FAM73A (Protein FAM73A), Homo sapiens [F8W7S1]

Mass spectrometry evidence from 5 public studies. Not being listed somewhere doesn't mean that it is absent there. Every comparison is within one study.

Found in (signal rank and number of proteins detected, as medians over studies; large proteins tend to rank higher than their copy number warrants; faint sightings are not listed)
- Hs 578T cells: rank 3400 of 5800 (1 study)
- prefrontal cortex: rank 4500 of 8500 (1 study)
- MCF7 cells: rank 5800 of 8600 (1 study)

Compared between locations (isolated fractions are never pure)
- membrane/organelle fraction vs cytosol, resting cells, in Homo sapiens CD4+ T cells: 3.7x higher (n=3)

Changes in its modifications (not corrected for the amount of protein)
- S115 phosphorylation (A0A2R8YFQ8): copanlisib plus subasumstat (24 h) vs vehicle control (24 h), in human pancreatic ductal adenocarcinoma cells: 2.6x higher (n=3)